## At3g56510 At3g56510 in Arabidopsis thaliana

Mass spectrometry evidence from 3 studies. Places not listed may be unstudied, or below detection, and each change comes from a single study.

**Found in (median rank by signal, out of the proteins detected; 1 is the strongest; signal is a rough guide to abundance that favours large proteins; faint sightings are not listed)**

whole plant; rank 5400 of 10000 (1 study)

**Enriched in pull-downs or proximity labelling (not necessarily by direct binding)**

SPL-GFP anti-GFP pull-down vs input [anti-GFP pull-downs from nuclear extracts of induced inflorescences of Arabidopsis thaliana pSPL:SPL-GFP pAP1:AP1-GR ap1 cal plants at 9 days after induction vs nuclear extracts of induced inflorescences of Arabidopsis thaliana pSPL:SPL-GFP pAP1:AP1-GR ap1 cal plants at 9 days after induction]: 6.9x (n=4)
TurboID-ROP6 pull-down vs TurboID-YFP alone, both IAA-treated [streptavidin pull-downs from 7-day-old Arabidopsis thaliana seedlings expressing TurboID-Venus-ROP6 vs streptavidin pull-downs from 7-day-old Arabidopsis thaliana seedlings expressing TurboID-YFP]: 9.5x (n=3)